Title: Homo sapiens EFNB3 Ephrin-B3

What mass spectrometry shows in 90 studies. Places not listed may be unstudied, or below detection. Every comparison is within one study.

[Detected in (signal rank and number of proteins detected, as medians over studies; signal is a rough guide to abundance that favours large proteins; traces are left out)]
  iPSC-derived midbrain dopaminergic neurons  rank 1300 of 6800 (2 studies, 600 to 2000)
  subplate  rank 570 of 830 (1 study)
  bronchoalveolar lavage fluid  rank 980 of 2000 (1 study)
  iPSC-derived cortical neurons  rank 1700 of 5500 (2 studies, 1400 to 2100)
  iPSC-derived dopaminergic neurons  rank 2200 of 8800 (1 study)
  cerebrospinal fluid  rank 1000 of 1600 (3 studies, 830 to 1100)
  pluripotent stem cell-derived neurons  rank 1600 of 4100 (1 study)
  medulloblastoma tumor  rank 2600 of 8300 (1 study)
  iPSC-derived neural cells  rank 2600 of 8300 (1 study)
  midbrain organoids  rank 1500 of 2500 (1 study)
  heart  rank 1700 of 2800 (1 study)
  iPSC-derived astrocytes  rank 2600 of 6100 (2 studies)
  iPSC-derived neurons  rank 2900 of 7600 (2 studies, 2200 to 3600)
  cerebral organoids  rank 2700 of 6100 (7 studies, 1000 to 3500)
  cortical organoids  rank 2500 of 4900 (4 studies, 1400 to 2800)
  substantia nigra  rank 2600 of 5000 (2 studies, 2300 to 2800)
  kidney organoids  rank 2400 of 4200 (1 study)
  telencephalic organoids  rank 3100 of 5900 (1 study)
  hippocampal graft (Homo sapiens with Mus musculus)  rank 3600 of 7600 (1 study)
  medulloblastoma  rank 3700 of 7700 (2 studies, 2500 to 4900)
  temporal cortex  rank 2900 of 4800 (2 studies, 2300 to 3500)
  perirhinal cortex  rank 3000 of 4900 (1 study)
  induced neurons  rank 3800 of 7600 (3 studies, 3500 to 4100)
  cardiac organoids  rank 3600 of 6600 (1 study)
  brain organoids (Homo sapiens with Oropouche virus)  rank 3200 of 5200 (1 study)
  hippocampus  rank 3200 of 5300 (1 study)
  entorhinal cortex  rank 3200 of 4800 (1 study)
  iPSC-derived cardiomyocytes  rank 4400 of 8500 (2 studies, 4000 to 4700)
  CA1 region of hippocampus  rank 3400 of 5300 (1 study)
  SH-SY5Y cells  rank 4500 of 8700 (7 studies, 810 to 6100)
  lentoid bodies  rank 4800 of 8700 (1 study)
  KCNR cells  rank 5000 of 8700 (1 study)
  Mast97 cells  rank 5200 of 8700 (1 study)
  MEL202 R625G-DEG cells  rank 5100 of 7900 (1 study)
  COR-L24 cells  rank 5400 of 8500 (1 study)
  D283 Med cells  rank 5700 of 9600 (1 study)
  MAST109 cells  rank 5500 of 8700 (1 study)
  PC-3 cells  rank 5800 of 9000 (1 study)
  prefrontal cortex  rank 5600 of 8500 (1 study)
  Merkel cell carcinoma xenograft tumor (Homo sapiens with Mus musculus)  rank 6300 of 11000 (1 study)
  HEK293 cells  rank 5600 of 8400 (2 studies)
  Flp-In T-REx 293 cells  rank 5700 of 8300 (1 study)

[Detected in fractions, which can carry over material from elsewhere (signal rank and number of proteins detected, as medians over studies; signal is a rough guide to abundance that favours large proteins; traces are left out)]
  SH-SY5Y cells, cell surface  rank 250 of 2300 (1 study)
  SW480 cells, culture medium  rank 530 of 5100 (1 study)
  N/TERT keratinocytes, cell surface  rank 490 of 2800 (1 study)
  neuroblastoma xenograft, plasma membrane  rank 760 of 4400 (1 study)
  T128 cells, cell surface  rank 650 of 2800 (1 study)
  NBL-S cells, plasma membrane  rank 1400 of 4800 (1 study)

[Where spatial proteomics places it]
  plasma membrane  HCC827 cells, HEK293 cells

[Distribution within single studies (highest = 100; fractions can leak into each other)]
  BT-549 cells 100, HCC1187 cells 55, LCC2 cells 41, MCF7 cells 39, down to SK-BR-3 cells 18
  MDA-MB-157 cells 100, HCC1143 cells 46, SUM149PT cells 26, HCC1419 cells 24, down to BT-20 cells 17
  BT-549 cells 100, HCC1937 cells 66, HCC1599 cells 60, SUM185PE cells 52, down to MDA-MB-453 cells 39
  697 cells 100, A3 cells 86, COG-LL-355h cells 70, KARPAS-45 cells 39, down to ALL-SIL cells 8
  NCI-H23 cells culture medium 100, NCI-H1437 cells culture medium 43, NCI-H1975 cells culture medium 32

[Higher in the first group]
  TGS1 knockdown vs control shRNA, in human acute myeloid leukaemia cells: quantified only in TGS1 knockdown (n=3)
  cortical organoids (IDMA medium) vs undifferentiated iPSCs, in 10-week cortical organoids differentiated from human induced pluripotent stem cells vs human induced pluripotent stem cells (UCLiOO017-A-1 line): quantified only in IDMA organoid (n=3)
  cortical organoids (BrainPhys medium) vs undifferentiated iPSCs, in 10-week cortical organoids differentiated from human induced pluripotent stem cells vs human induced pluripotent stem cells (UCLiOO017-A-1 line): quantified only in BrainPhys organoid (n=3)
  14 days of differentiation (PBS) vs undifferentiated, in human neural stem cells differentiated in culture for 14 days vs human neural stem cells in culture: 4.4x (n=3)
  embryoid body differentiation vs undifferentiated stem cells, in embryoid bodies differentiated from human HS980 embryonic stem cells vs human HS980 embryonic stem cells: 2.4x (n=3)
  ATP5F1B knockout vs wild type, in human HEK293 cells: quantified only in ATP5F1B KO (n=3)
  SDHA knockout vs control, in human HEK293 cells: 3x (n=3)
  Ngn2-induced neurons (18 days) vs hiPSCs, in human hiPSC-derived Ngn2-induced neurons vs human hiPSCs: 34x (n=2)
  day 4 vs day 0 of neuronal differentiation, in H9 human embryonic stem cells differentiating into induced neurons by NGN2 induction: 1.8x (n=2)
  day 6 vs day 0 of neuronal differentiation, in H9 human embryonic stem cells differentiating into induced neurons by NGN2 induction: 1.9x (n=2)
  day 8 vs day 0 of neuronal differentiation, in H9 human embryonic stem cells differentiating into induced neurons by NGN2 induction: 1.6x (n=2)
  day 10 vs day 0 of neuronal differentiation, in H9 human embryonic stem cells differentiating into induced neurons by NGN2 induction: 2.2x (n=2); this study has 2 more such comparisons
  day 7 of neuronal induction vs undifferentiated iPSCs, in human iPSC-derived cells carrying doxycycline-inducible NGN2, cultured feeder-free: 3.7x (n=3)
  day 14 of neuronal induction vs undifferentiated iPSCs, in human iPSC-derived cells carrying doxycycline-inducible NGN2, cultured feeder-free: 6.5x (n=3)
  day 7 of neuronal differentiation vs undifferentiated iPSCs, in human KOLF2.1J iPSCs differentiated into neurons in culture: 3.6x (n=5)
  day 10 of neuronal differentiation vs undifferentiated iPSCs, in human KOLF2.1J iPSCs differentiated into neurons in culture: 4.2x (n=5)
  day 14 of neuronal differentiation vs undifferentiated iPSCs, in human KOLF2.1J iPSCs differentiated into neurons in culture: 5.4x (n=5)
  day 21 of neuronal differentiation vs undifferentiated iPSCs, in human KOLF2.1J iPSCs differentiated into neurons in culture: 6.8x (n=5)
  day 28 of neuronal differentiation vs undifferentiated iPSCs, in human KOLF2.1J iPSCs differentiated into neurons in culture: 8.5x (n=5)
  day 15 of differentiation vs day 0, wild type, in human LUHMES cells differentiated towards neurons in culture: quantified only in WT day 15 (n=3)
  day 3 vs day 0 of neuronal induction, 2D culture, in human ReNcell neural stem cells differentiated into neurons: 8.1x (n=2)
  day 8 vs day 0 of neuronal induction, 2D culture, in human ReNcell neural stem cells differentiated into neurons: 6.5x (n=2)
  day 18 vs day 0 of neuronal induction, 2D culture, in human ReNcell neural stem cells differentiated into neurons: 3.1x (n=2)
  day 3 vs day 0 of neuronal induction, 3D culture, in human ReNcell neural stem cells differentiated into neurons: 3.1x (n=2); this study has 2 more such comparisons
  differentiated vs undifferentiated, wild type, in human SH-SY5Y neuroblastoma cells: 1.9x (n=3)
  retinoic acid in 10% FBS for 6 days vs undifferentiated, in human SH-SY5Y neuroblastoma cells: 2.8x (n=3)
  retinoic acid then retinoic acid plus TPA in 10% FBS for 6 days vs undifferentiated, in human SH-SY5Y neuroblastoma cells: 2.2x (n=3)
  retinoic acid in 3% FBS for 6 days vs undifferentiated, in human SH-SY5Y neuroblastoma cells: 3.1x (n=3)
  retinoic acid then retinoic acid plus TPA in 3% FBS for 6 days vs undifferentiated, in human SH-SY5Y neuroblastoma cells: 1.8x (n=3)

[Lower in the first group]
  LPS (24 h) vs untreated, in differentiated polarized monolayers of human ARPE-19 cells: 1.5x (n=3)
  hypoxia (1% O2, 1 week) vs normoxia (21% O2), in human HEK293 wild-type cells: 1.7x (n=3)
  MG132 vs DMSO in cysteine-free medium, in human HEK293T cells: 2.6x (n=4)
  vaccinia virus infection (18 h) vs mock, in human HFFF-TERT fibroblasts, cell-surface glycoprotein enrichment: 1.9x (n=2)
  day 34 vs day 22 of differentiation, in kidney organoids differentiated from human induced pluripotent stem cells: 2.7x (n=3)

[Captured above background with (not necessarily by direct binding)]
  Kir2.1 wild-type BioID vs transmembrane control BioID, in BirA*-FLAG bait BioID streptavidin pull-downs from human Flp-In T-REx 293 cells: quantified only in Kir2.1 WT (n=3)
  EPHB6-BirA*-FLAG pull-down vs YFP-BirA*-FLAG control, in streptavidin pull-downs from human Flp-In T-REx HEK293 cells expressing BirA* fusion proteins, treated with tetracycline and biotin: quantified only in EPHB6 bait (n=3)
  biotinylated glycoproteins vs non-biotinylated background, parental cells, in cell surface of human 293T cells: 65x (n=4)
  surface-biotinylated capture vs control capture, hypoxia, in streptavidin pull-downs from patient-derived glioblastoma culture U3017MG: quantified only in Surface hypoxia (n=3)
  endocytosed biotinylated capture vs control capture, hypoxia, in streptavidin pull-downs from patient-derived glioblastoma culture U3017MG: quantified only in Endocytosed hypoxia (n=3)

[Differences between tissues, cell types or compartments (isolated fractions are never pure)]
  isolated cerebral vessels vs bulk cortical tissue, in cortical brain tissue of healthy adult humans: quantified only in Bulk tissue (n=4)

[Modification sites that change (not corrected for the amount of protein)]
  S268 phosphorylation (Q15768): kinase-dead DYRK1A(K188R)-SFB vs wild-type DYRK1A-SFB overexpression, in human RPE-1 retinal pigment epithelial cells: 1.6x lower (n=4)
  S274 phosphorylation (Q15768): 10% serum (10 min) vs untreated, in human BT-474 cells: 2.4x lower (n=4)
  S274 phosphorylation (Q15768): kinase-dead DYRK1A(K188R)-SFB vs wild-type DYRK1A-SFB overexpression, in human RPE-1 retinal pigment epithelial cells: 1.4x lower (n=4)
  S274 phosphorylation (Q15768): LB-100 (4 µM, 12 h) vs untreated, in human SW-480 colorectal adenocarcinoma cells: 1.8x lower (n=4)